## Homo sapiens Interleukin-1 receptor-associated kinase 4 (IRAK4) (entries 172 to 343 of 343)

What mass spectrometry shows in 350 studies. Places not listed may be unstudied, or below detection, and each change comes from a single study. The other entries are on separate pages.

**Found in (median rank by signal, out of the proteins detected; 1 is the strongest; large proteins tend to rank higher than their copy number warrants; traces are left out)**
- fibroblasts (Homo sapiens with human cytomegalovirus): rank 3800 of 6600 (1 study)
- vertebra: rank 3600 of 5700 (1 study)
- retinal pigment epithelium: rank 4000 of 7100 (1 study)
- kidney: rank 3800 of 6400 (1 study)
- esophagus: rank 3700 of 6000 (1 study)
- OCI-AML5 cells: rank 3700 of 5900 (1 study)
- brain endothelial cells: rank 4400 of 8500 (1 study)
- aortic endothelial cells: rank 4500 of 8600 (1 study)
- LNCaP cells: rank 3900 of 6600 (3 studies, 3700 to 5200)
- RPMI-8226 cells: rank 3800 of 6200 (2 studies, 3000 to 4600)
- foreskin fibroblasts: rank 4100 of 7200 (1 study)
- Ewing sarcoma cells: rank 4100 of 7300 (1 study)
- peripheral blood leukemia cells: rank 3700 of 5800 (1 study)
- SW480 cells: rank 4500 of 8500 (3 studies, 4400 to 5700)
- MD55A3 cells: rank 4300 of 7700 (1 study)
- KG-1a cells: rank 3800 of 6000 (1 study)
- D283 Med cells: rank 4800 of 9600 (1 study)
- CD8+ CAR-T cells: rank 3900 of 6400 (1 study)
- LS180 cells: rank 5100 of 11000 (1 study)
- LX-2 cells: rank 4200 of 7300 (2 studies, 3900 to 4500)
- SIG-M5 cells: rank 3800 of 5800 (1 study)
- MDA-MB-468 cells: rank 5200 of 11000 (1 study)
- lung tumor: rank 4100 of 6800 (2 studies, 3900 to 4400)
- exocrine pancreas parenchyma: rank 3900 of 5900 (1 study)
- T-ALL cells: rank 4400 of 7500 (1 study)
- UT-7 cells: rank 3900 of 5900 (1 study)
- SNU-C5 cells (Homo sapiens with Escherichia coli): rank 4800 of 9100 (1 study)
- A549 cells: rank 4500 of 8100 (8 studies, middle half 4200 to 5200)
- SNU-C5 cells: rank 4500 of 8000 (1 study)
- SH-SY5Y cells: rank 4900 of 9400 (3 studies, 3900 to 6100)
- ovarian tumor: rank 4300 of 7300 (3 studies, 3100 to 5800)
- skin: rank 3700 of 5400 (1 study)
- giant cell tumor of bone cells: rank 4300 of 7000 (1 study)
- colorectal cancer organoids: rank 4000 of 6200 (1 study)
- PANC-1 cells: rank 4600 of 7800 (3 studies, 630 to 5500)
- HEL cells: rank 3800 of 5500 (1 study)
- iPSC-derived retinal pigment epithelium: rank 4500 of 7600 (1 study)
- liver: rank 4000 of 6100 (3 studies, 2300 to 4100)
- LNCaP AI cells: rank 4300 of 6700 (1 study)
- organotypic epidermis: rank 4300 of 6700 (1 study)
- liver sinusoidal endothelial cells: rank 4300 of 6800 (1 study)
- TEX cells: rank 4300 of 6800 (1 study)
- HCT116 cells: rank 4600 of 7800 (7 studies, 890 to 6300)
- melanoma: rank 4500 of 7400 (2 studies)
- synovial fibroblasts: rank 4100 of 6000 (1 study)
- bone marrow mesenchymal stromal cells: rank 4000 of 5800 (1 study)
- RKO cells: rank 4500 of 7100 (4 studies, 1100 to 4800)
- HaCaT cells (Homo sapiens with Human alphaherpesvirus 1): rank 4300 of 6600 (1 study)
- MIA PaCa-2 cells: rank 4900 of 8600 (1 study)
- HEK293 cells: rank 4600 of 7500 (8 studies, middle half 3200 to 5200)
- liver metastasis: rank 4500 of 7000 (1 study)
- iPSC-derived astrocytes (Homo sapiens with JC polyomavirus): rank 4600 of 7600 (1 study)
- MDA-MB-231 cells: rank 4700 of 7700 (5 studies, 2900 to 6200)
- SW620 cells: rank 4500 of 7200 (1 study)
- SKM-1 cells: rank 4200 of 6000 (1 study)
- iPSC-derived endothelial cells: rank 4400 of 6700 (1 study)
- LP-1 cells: rank 4900 of 8100 (1 study)
- GAMG cells: rank 4500 of 7000 (2 studies, 4100 to 5000)
- Merkel cell carcinoma xenograft tumor (Homo sapiens with Mus musculus): rank 5600 of 11000 (1 study)
- hTERT RPE-1 cells: rank 4900 of 7800 (2 studies, 4400 to 5300)
- cholangiocytes: rank 4800 of 7500 (1 study)
- PC-3 cells: rank 4800 of 7500 (4 studies, 4300 to 5800)
- embryonic stem cells: rank 5300 of 8900 (1 study)
- Huh7 cells: rank 5700 of 10000 (2 studies, 5600 to 5800)
- cultured breast cell line: rank 4700 of 6900 (1 study)
- Calu-3 cells (Homo sapiens with Severe acute respiratory syndrome coronavirus 2): rank 4900 of 7500 (2 studies, 4500 to 5300)
- NCI-H1568 cells: rank 4800 of 7200 (1 study)
- OECM-1 cells: rank 4600 of 6700 (1 study)
- A375 cells: rank 5100 of 8000 (4 studies, 930 to 5400)
- microglia: rank 4900 of 7200 (1 study)
- U-87 MG cells: rank 4900 of 7400 (1 study)
- 1321N1 cells: rank 6000 of 11000 (1 study)
- mammary xenograft tumor (Homo sapiens with Mus musculus): rank 5200 of 8100 (1 study)
- MFM223 and MDA-MB-231 cells: rank 4900 of 6900 (1 study)
- medulloblastoma: rank 5400 of 8200 (1 study)
- LS1034 cells: rank 5300 of 7900 (1 study)
- medulloblastoma tumor: rank 5400 of 8300 (1 study)
- HMy2.C1R cells: rank 5300 of 7700 (1 study)
- HT-1080 cells: rank 5800 of 8900 (1 study)
- ARPE-19 cells: rank 5800 of 8300 (1 study)
- HEK293 Flp-In cells: rank 5800 of 8400 (1 study)
- lentoid bodies: rank 6000 of 8700 (1 study)
- induced pluripotent stem cells: rank 6500 of 9600 (1 study)
- NCI-H660 cells: rank 6600 of 9500 (1 study)

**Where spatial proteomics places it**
- cytosol, including cytoskeleton: MCF7 cells, NCI-H322 cells
- cytosol: HEK293 cells

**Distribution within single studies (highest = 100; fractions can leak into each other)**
- haematopoietic and lymphoid cancer cell lines 100, stomach cancer cell lines 50, prostate cancer cell lines 48, large intestine cancer cell lines 47, down to biliary tract cancer cell lines 19
- HCC1954 cells 100, MCF7 cells 88, HCC70 cells 82, LCC2 cells 77, down to HCC1569 cells 55
- T47D cells 100, HCC1419 cells 84, HCC38 cells 65, MCF7 cells 65, down to BT-20 cells 51
- foreskin fibroblasts 100, embryoid bodies 70, embryonic stem cells 43
- ML-2 cells 100, PL-21 cells 71, MV4-11 cells 55, MOLM-13 cells 51, down to NB4 cells 15
- TALL-104 cells 100, ALL-PO cells 92, COG-LL-394h cells 83, BE-13 cells 80, down to REH cells 39
- RPE1 cells 100, HEK293T cells 62, HCT116 cells 57, U2OS cells 40
- PLC/PRF/5 cells 100, SNU-387 cells 60, Hep3B cells 40, HLF cells 36, down to HepG2 cells 14
- PLC/PRF/5 cells 100, SNU-387 cells 60, Hep3B cells 41, HLF cells 36, down to PH5CM-LTb1 cells 12
- fractions of neural stem cells: nucleus 100, cytosol 35, whole 29

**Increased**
- 22Rv1 prostate cancer cells vs benign RWPE-1 cells, both in MEM — human 22Rv1 prostate cancer cells vs human RWPE-1 benign prostate epithelial cells — 1.9x (n=3)
- DZNep vs vehicle, SARS-CoV infected — human A549-ACE2 cells — quantified only in SARS-CoV DZNep (n=4)
- triple-negative breast tumor vs matched adjacent non-tumor tissue — surgically resected breast tissue from patients with triple-negative breast cancer — 1.7x (n=9)
- embryoid body differentiation vs undifferentiated stem cells — embryoid bodies differentiated from human HS980 embryonic stem cells vs human HS980 embryonic stem cells — 1.6x (n=3)
- YRDC knockdown vs control knockdown, both in high threonine medium — human GSC456 glioblastoma stem cells — 1.4x (n=4)
- chronic heat stress 39 °C for 1 day vs 37 °C, Hsp90α knockout — human HEK293T cells — 1.8x (n=3)
- chronic heat stress 39 °C for 4 days vs 37 °C, Hsp90α knockout — human HEK293T cells — 2.9x (n=3)
- chronic heat stress 39 °C for 4 days vs 37 °C, Hsp90β knockout — human HEK293T cells — 2x (n=3)
- Inflachromene (5 days) vs untreated — proliferative early-passage human IMR90 lung fibroblasts — 1.6x (n=3)
- day 2 vs day 0 of neuronal differentiation — H9 human embryonic stem cells differentiating into induced neurons by NGN2 induction — 1.6x (n=2)
- day 4 vs day 0 of neuronal differentiation — H9 human embryonic stem cells differentiating into induced neurons by NGN2 induction — 2x (n=2)
- day 6 vs day 0 of neuronal differentiation — H9 human embryonic stem cells differentiating into induced neurons by NGN2 induction — 1.9x (n=2)
- day 8 vs day 0 of neuronal differentiation — H9 human embryonic stem cells differentiating into induced neurons by NGN2 induction — 2x (n=2); this study has 2 more such comparisons
- day 17 of differentiation vs day 0 — human induced pluripotent stem cells differentiated into keratinocytes in culture — 4x (n=5)
- erdafitinib-resistant vs parental — human JMSU1 bladder cancer cells — 1.6x (n=3)
- hepatocellular carcinoma tumor vs adjacent non-tumor tissue — liver tissue from patients with hepatocellular carcinoma — 1.8x (n=124)
- co-culture with neural progenitor cells vs spheroids alone — human MCF-7 breast cancer cells FACS-sorted from 3D spheroids — 1.4x (n=4)
- long-term estrogen-deprived (LTED) vs parental, both serum-starved and unstimulated — human MCF7 breast cancer cells — 1.6x (n=3)
- long-term estrogen-deprived (LTED) cells in their own estrogen-free medium vs parental cells in normal medium — human MCF7 breast cancer cells — 1.7x (n=3)
- long-term estrogen deprivation vs parental regular medium — human MCF7 breast cancer cells — 1.9x (n=3)
- ZNF217 knockout vs wild type — human RC-K8 lymphoma cell clones — 1.3x (n=4)
- day 3 vs day 0 of neuronal induction, 2D culture — human ReNcell neural stem cells differentiated into neurons — 1.6x (n=2)
- day 8 vs day 0 of neuronal induction, 2D culture — human ReNcell neural stem cells differentiated into neurons — 1.6x (n=2)
- day 3 vs day 0 of neuronal induction, 3D culture — human ReNcell neural stem cells differentiated into neurons — 1.5x (n=2)
- day 8 vs day 0 of neuronal induction, 3D culture — human ReNcell neural stem cells differentiated into neurons — 1.3x (n=2)
- 10 µM TBBPA vs DMSO (8 days) — in vitro differentiated human SGBS adipocytes — 1.7x (n=4)
- 2% DMSO vs N2B27 medium without DMSO — human naive pluripotent stem cells differentiated in 2D culture toward trophectoderm — 2.2x

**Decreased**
- EBV infection (2 days) vs uninfected — primary B cells isolated from human peripheral blood and cultured — 1.6x (n=3)
- EBV infection (4 days) vs uninfected — primary B cells isolated from human peripheral blood and cultured — 2x (n=3)
- EBV infection (7 days) vs uninfected — primary B cells isolated from human peripheral blood and cultured — 2.1x (n=3)
- EBV infection (14 days) vs uninfected — primary B cells isolated from human peripheral blood and cultured — 2.1x (n=3)
- EBV infection (28 days) vs uninfected — primary B cells isolated from human peripheral blood and cultured — 2.2x (n=3)
- doxycycline-induced EWSR1-FLI1 knockdown vs untreated — human CHLA-10 Ewing sarcoma cells with doxycycline-inducible EWSR1-FLI1 shRNA — 2.8x (n=3)
- FBL knockdown vs scrambled control, 96 h — cultured human cells — 1.3x (n=3)
- rosiglitazone vs solvent control — adipocytes differentiated in culture from stromal vascular fraction cells of human subcutaneous adipose tissue — 1.5x (n=7)
- neoplastic parenchyma vs histologically healthy acinar parenchyma — microdissected parenchymal regions of pancreas from pancreatic ductal adenocarcinoma patients — 2.2x (n=9)
- CB039 (24 h) vs DMSO — human HCT-116 colon cancer cells — 1.5x (n=4)
- DMAG-17 (3 days) vs untreated — proliferative early-passage human IMR90 lung fibroblasts — 2x (n=3)
- FAM134A/B/C, TEX264 and CCPG1 quintuple knockout vs wild type — day-12 induced neurons derived from human H9 embryonic stem cells — 1.4x (n=3)
- CCPG1 loss added to FAM134A/B/C and TEX264 quadruple knockout (quintuple vs quadruple knockout) — day-12 induced neurons derived from human H9 embryonic stem cells — 1.5x (n=3)
- iPSC 201B7 vs parental dermal fibroblasts — human induced pluripotent stem cells 201B7 vs human dermal fibroblasts HDF1388 in culture — quantified only in Fibroblasts (n=3)
- lesional psoriasis skin vs healthy control skin — laser-microdissected inner epidermis (excluding stratum corneum) of human skin biopsies — 1.7x (n=8)
- day 60 vs day 5 of maturation, cTnC D65A mutant — human iPSC-derived cardiomyocytes — 3.5x (n=3)
- day 17 of differentiation vs day 0 iPSCs — human Ff-I01 iPSCs differentiated into hepatocyte-like cells in 2D culture — 2.9x (n=2)
- day 21 of differentiation vs day 0 iPSCs — human Ff-I01 iPSCs differentiated into hepatocyte-like cells in 2D culture — 2.7x (n=3)
- chronic BRAF-inhibitor resistant vs parental, both DMSO-treated — human K029A melanoma cells — 2.2x (n=3)
- imatinib-resistant ImR vs parental K562, both drug-free — human K562 chronic myeloid leukemia cells and their imatinib-resistant derivative ImR — 1.7x (n=4)
- differentiation day 3 (72 h) vs proliferating myoblasts (day -1) — immortalized human KM155C25 skeletal muscle satellite cells — 1.6x (n=3)
- differentiation day 4 (96 h) vs proliferating myoblasts (day -1) — immortalized human KM155C25 skeletal muscle satellite cells — 1.8x (n=3)
- CAF-induced MDSC vs immature dendritic cells — monocyte-derived myeloid cells from healthy human blood donors — 1.6x (n=3)
- day 10 vs day 1 of differentiation, without IGF1 — primary human myotubes differentiated in culture from skeletal muscle myoblasts in serum-free medium — 2.9x (n=4)
- day 10 vs day 1 of differentiation, with IGF1 — primary human myotubes differentiated in culture from skeletal muscle myoblasts in serum-free medium — 2.9x (n=4)
- 5 uM brequinar (24 h) vs DMSO — human PaTu-8902 pancreatic cancer cells — 1.5x (n=3)
- 500 nM brequinar (7 days) vs DMSO — human PaTu-8902 pancreatic cancer cells — 1.7x (n=3)
- 5 uM brequinar (7 days) vs DMSO — human PaTu-8902 pancreatic cancer cells — 1.6x (n=3)
- JNJ-64619178 plus indisulam (96 h) vs DMSO — human PSN1 pancreatic cancer cells — 2x (n=8)
- PMA-differentiated M0 macrophages vs undifferentiated THP-1 monocytes — PMA-differentiated human THP-1 macrophages vs human THP-1 cells — 1.6x (n=3)
- reconditioning with whole blood vs decellularized — tissue-engineered human veins — 1.3x (n=15)

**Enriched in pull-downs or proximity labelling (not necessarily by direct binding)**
- XO44 probe pull-down vs no-probe control — XO44 probe pull-downs from human HEK293T cells — quantified only in Probe only (n=2)
- TurboID::SQSTM1 pull-down vs TurboID alone — streptavidin pull-downs of biotinylated proteins from human HEK-293T cells transduced with lentiviral constructs — 3x (n=4)
- EV RNA-tagged pull-down vs control, 3 h co-incubation — RNA-binding protein pull-downs from human Jurkat T cells co-incubated with EVs from RBE cells — quantified only in EV RNA 3 h (n=3)
- probe XO44 (2 µM, 1 h) vs DMSO — probe-labelled proteins enriched by NeutrAvidin pull-down from human Jurkat cells — 9.3x (n=3)
- IFNAR2-TurboID vs Lyn11-GFP-TurboID, no IFN-α2 — streptavidin pull-downs of biotinylated proteins from human MRC-5/hTERT lung fibroblasts expressing TurboID fusions — 3.7x (n=3)
- XO44 probe vs DMSO without probe — streptavidin pull-downs from human MV4-11 cells — quantified only in MV4-11 XO44 (n=2)
- XO44 probe vs no-probe vehicle — XO44 probe pull-downs from human MV4-11 cells — 13x (n=2)
- 1 µM XO44 probe vs no probe (DMSO only) — XO44 probe pull-downs from human MV4-11 cells — quantified only in Probe only (n=2)
- XO44 probe vs DMSO without probe — streptavidin pull-downs from human RPE1 cells — quantified only in RPE1 XO44 (n=2)

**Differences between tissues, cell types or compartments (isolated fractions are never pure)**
- nucleus vs cytosol, resting cells — Homo sapiens CD4+ T cells — 4.6x lower (n=3)
- membrane/organelle fraction vs cytosol, resting cells — Homo sapiens CD4+ T cells — 3.5x lower (n=3)
- foreskin fibroblasts vs HS980 embryonic stem cells — Homo sapiens — 2.3x higher (n=3)
- immortalized HCMEC/D3 cells vs primary HBMVEC — Homo sapiens — 1.7x lower (n=3)
- HCT116 vs HCT15 cells, both with BSA vehicle — Homo sapiens — 1.6x lower (n=6)
- nucleus vs whole cell input — human neural stem cells — 3.5x higher (n=4)
- nucleus vs cytosol — human neural stem cells — 2.9x higher (n=4)

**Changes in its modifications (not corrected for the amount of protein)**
- S152 phosphorylation (Q9NWZ3): 10% serum (10 min) vs untreated — human cardiac myocytes (HCM) in culture — 20x lower (n=4)
- S157 phosphorylation (Q9NWZ3): 10% serum (10 min) vs untreated — human HaCaT cells — 4.5x higher (n=4)